Pseudomonas putida Aminotransferase, class III (PP_3361) [Q88HJ5]

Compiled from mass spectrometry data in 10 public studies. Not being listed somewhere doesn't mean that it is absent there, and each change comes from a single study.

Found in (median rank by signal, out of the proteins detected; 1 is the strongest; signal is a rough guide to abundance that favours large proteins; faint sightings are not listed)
cultured cells [no. 1200 of 2100 (8 studies, middle half 910 to 1500)]

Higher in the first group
gacA deletion vs parent strain, in engineered Pseudomonas putida KT2440 strain 2162 cells: 2.4× (n=4)
acetate vs glucose as carbon source, in Pseudomonas putida KT2440 wild-type strain cultures: 3.4× (n=3)
2 g/L isoprenol vs glucose, in Pseudomonas putida KT2440 wild-type cells carrying plasmid pTE518: 2.9× (n=2)